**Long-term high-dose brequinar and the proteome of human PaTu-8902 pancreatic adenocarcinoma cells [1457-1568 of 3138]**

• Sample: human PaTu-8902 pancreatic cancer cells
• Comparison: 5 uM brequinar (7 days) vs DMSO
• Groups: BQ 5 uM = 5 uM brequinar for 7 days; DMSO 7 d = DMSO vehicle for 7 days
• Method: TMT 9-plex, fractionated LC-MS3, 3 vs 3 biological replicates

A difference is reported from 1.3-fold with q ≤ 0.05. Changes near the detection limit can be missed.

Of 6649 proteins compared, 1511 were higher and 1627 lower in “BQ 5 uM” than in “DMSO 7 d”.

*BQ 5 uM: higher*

| gene | name | fold change |
| --- | --- | --- |
| DAXX | Death domain-associated protein 6 | 1.6× |
| FAM177A1 | Protein FAM177A1 | 1.6× |
| MFSD6 | Major facilitator superfamily domain-containing protein 6 | 1.6× |
| LRRC8C | Volume-regulated anion channel subunit LRRC8C | 1.6× |
| IDH3B | Isocitrate dehydrogenase [NAD] subunit beta, mitochondrial | 1.6× |
| PSAP | Prosaposin | 1.6× |
| GLS | Glutaminase kidney isoform, mitochondrial | 1.6× |
| ETFB | Electron transfer flavoprotein subunit beta | 1.6× |
| MAT2A | S-adenosylmethionine synthase isoform type-2 | 1.6× |
| PIP4K2A | Phosphatidylinositol 5-phosphate 4-kinase type-2 alpha | 1.6× |
| APTX | Aprataxin | 1.6× |
| YIF1A | Protein YIF1A | 1.6× |
| CHTF8 | Chromosome transmission fidelity protein 8 homolog | 1.6× |
| OSTM1 | Osteopetrosis-associated transmembrane protein 1 | 1.6× |
| PPME1 | Protein phosphatase methylesterase 1 | 1.6× |
| MAEA | E3 ubiquitin-protein transferase MAEA | 1.6× |
| ABHD12 | Lysophosphatidylserine lipase ABHD12 | 1.6× |
| CLGN | Calmegin | 1.6× |
| AGPS | Alkyldihydroxyacetonephosphate synthase, peroxisomal | 1.6× |
| CNIH4 | Protein cornichon homolog 4 | 1.6× |
| MTHFS | 5-formyltetrahydrofolate cyclo-ligase | 1.6× |
| GINS1 | DNA replication complex GINS protein PSF1 | 1.6× |
| ATP2B1 | Plasma membrane calcium-transporting ATPase 1 | 1.6× |
| ERCC6 | DNA excision repair protein ERCC-6 | 1.6× |
| CYB5R3 | NADH-cytochrome b5 reductase 3 | 1.6× |
| HPF1 | Histone PARylation factor 1 | 1.6× |
| PRXL2A | Peroxiredoxin-like 2A | 1.6× |
| SPRYD4 | SPRY domain-containing protein 4 | 1.6× |
| PDHB | Pyruvate dehydrogenase E1 component subunit beta, mitochondrial | 1.6× |
| ZFC3H1 | Zinc finger C3H1 domain-containing protein | 1.6× |
| SLFN5 | Schlafen family member 5 | 1.6× |
| JADE3 | Protein Jade-3 | 1.6× |
| SGO1 | Shugoshin 1 | 1.6× |
| PHF23 | PHD finger protein 23 | 1.6× |
| SAP30 | Histone deacetylase complex subunit SAP30 | 1.6× |
| CHRAC1 | Chromatin accessibility complex protein 1 | 1.6× |
| PURA | Transcriptional activator protein Pur-alpha | 1.6× |
| CISD1 | CDGSH iron-sulfur domain-containing protein 1 | 1.6× |
| SEC14L2 | SEC14-like protein 2 | 1.6× |
| ACOT13 | Acyl-coenzyme A thioesterase 13 | 1.6× |
| UBFD1 | Ubiquitin domain-containing protein UBFD1 | 1.6× |
| PTPN13 | Tyrosine-protein phosphatase non-receptor type 13 | 1.6× |
| FUCA1 | Tissue alpha-L-fucosidase | 1.6× |
| LCLAT1 | Lysocardiolipin acyltransferase 1 | 1.6× |
| CRK | Adapter molecule crk | 1.6× |
| LRRC42 | Leucine-rich repeat-containing protein 42 | 1.6× |
| NDUFA7 | NADH dehydrogenase [ubiquinone] 1 alpha subcomplex subunit 7 | 1.6× |
| PTGES2 | Prostaglandin E synthase 2 | 1.6× |
| GOLGA4 | Golgin subfamily A member 4 | 1.6× |
| GPD1L | Glycerol-3-phosphate dehydrogenase 1-like protein | 1.6× |
| STXBP1 | Syntaxin-binding protein 1 | 1.6× |
| NSL1 | Kinetochore-associated protein NSL1 homolog | 1.6× |
| UBA6 | Ubiquitin-like modifier-activating enzyme 6 | 1.6× |
| TMEM222 | Transmembrane protein 222 | 1.6× |
| UBA1 | Ubiquitin-like modifier-activating enzyme 1 | 1.6× |
| ACOT8 | Acyl-coenzyme A thioesterase 8 | 1.6× |

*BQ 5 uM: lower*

| gene name | protein | fold change |
| --- | --- | --- |
| TIMM23B | Mitochondrial import inner membrane translocase subunit Tim23B | 1.7× |
| DDX50 | ATP-dependent RNA helicase DDX50 | 1.7× |
| MAD2L1 | Mitotic spindle assembly checkpoint protein MAD2A | 1.7× |
| DGCR2 | Integral membrane protein DGCR2/IDD | 1.7× |
| ADAM15 | Disintegrin and metalloproteinase domain-containing protein 15 | 1.7× |
| PLK1 | Serine/threonine-protein kinase PLK1 | 1.7× |
| DLGAP5 | Disks large-associated protein 5 | 1.7× |
| APLP2 | Amyloid beta precursor like protein 2 | 1.7× |
| PTP4A2 | Protein tyrosine phosphatase type IVA 2 | 1.7× |
| HASPIN | Serine/threonine-protein kinase haspin | 1.7× |
| ASPH | Aspartyl/asparaginyl beta-hydroxylase | 1.7× |
| TBRG4 | FAST kinase domain-containing protein 4 | 1.7× |
| PDPK1 | 3-phosphoinositide-dependent protein kinase 1 | 1.7× |
| KEAP1 | Kelch-like ECH-associated protein 1 | 1.7× |
| TRUB2 | Pseudouridylate synthase TRUB2, mitochondrial | 1.7× |
| MANEA | Glycoprotein endo-alpha-1,2-mannosidase | 1.7× |
| MKI67 | Proliferation marker protein Ki-67 | 1.7× |
| AP3M1 | AP-3 complex subunit mu-1 | 1.7× |
| TBC1D2 | TBC1 domain family member 2A | 1.7× |
| TMEM185B | Transmembrane protein 185B | 1.7× |
| CIP2A | Protein CIP2A | 1.7× |
| ARHGEF16 | Rho guanine nucleotide exchange factor 16 | 1.7× |
| PIK3CA | Phosphatidylinositol 4,5-bisphosphate 3-kinase catalytic subunit alpha isoform | 1.6× |
| MTA1 | Metastasis-associated protein MTA1 | 1.6× |
| FOXK2 | Forkhead box protein K2 | 1.6× |
| SULF2 | Extracellular sulfatase Sulf-2 | 1.6× |
| ALDOA | Fructose-bisphosphate aldolase A | 1.6× |
| INF2 | Inverted formin-2 | 1.6× |
| OIP5 | Protein Mis18-beta | 1.6× |
| IL4R | Interleukin-4 receptor subunit alpha | 1.6× |
| NIBAN2 | Protein Niban 2 | 1.6× |
| PAIP1 | Polyadenylate-binding protein-interacting protein 1 | 1.6× |
| IFNAR1 | Interferon alpha/beta receptor 1 | 1.6× |
| POLR2H | DNA-directed RNA polymerases I, II, and III subunit RPABC3 | 1.6× |
| TXLNA | Alpha-taxilin | 1.6× |
| SLC38A2 | Sodium-coupled neutral amino acid symporter 2 | 1.6× |
| TFAP4 | Transcription factor AP-4 | 1.6× |
| CDK4 | Cyclin-dependent kinase 4 | 1.6× |
| AGAP3 | Arf-GAP with GTPase, ANK repeat and PH domain-containing protein 3 | 1.6× |
| CBX2 | Chromobox protein homolog 2 | 1.6× |
| PPIL2 | RING-type E3 ubiquitin-protein ligase PPIL2 | 1.6× |
| IRAK4 | Interleukin-1 receptor-associated kinase 4 | 1.6× |
| NIP7 | 60S ribosome subunit biogenesis protein NIP7 homolog | 1.6× |
| ARHGAP35 | Rho GTPase-activating protein 35 | 1.6× |
| AP3D1 | AP-3 complex subunit delta-1 | 1.6× |
| GRPR | Gastrin-releasing peptide receptor | 1.6× |
| ZNF668 | Zinc finger protein 668 | 1.6× |
| GPN1 | GPN-loop GTPase 1 | 1.6× |
| MGAT5 | Alpha-1,6-mannosylglycoprotein 6-beta-N-acetylglucosaminyltransferase A | 1.6× |
| MCTS1 | Malignant T-cell-amplified sequence 1 | 1.6× |
| HAUS7 | HAUS augmin-like complex subunit 7 | 1.6× |
| CAD | Multifunctional protein CAD | 1.6× |
| TUBB4B | Tubulin beta-4B chain | 1.6× |
| NECAP1 | Adaptin ear-binding coat-associated protein 1 | 1.6× |
| TIMP2 | Metalloproteinase inhibitor 2 | 1.6× |
| SCAP | Sterol regulatory element-binding protein cleavage-activating protein | 1.6× |